## Sus scrofa MINPP1 Multiple inositol polyphosphate phosphatase 1 [F1SCZ6]

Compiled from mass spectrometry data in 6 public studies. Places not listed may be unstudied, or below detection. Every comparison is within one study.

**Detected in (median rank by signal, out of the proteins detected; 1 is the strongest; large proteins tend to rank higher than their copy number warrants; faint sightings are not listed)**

* granulosa cells	no. 1300 of 3100 (1 study)
* pancreas	no. 2000 of 6500 (2 studies, 1600 to 2300)
* pituitary gland	no. 2000 of 6400 (1 study)
* anterior pituitary cells	no. 2200 of 6400 (1 study)
* pancreatic ductal organoids	no. 2800 of 8300 (1 study)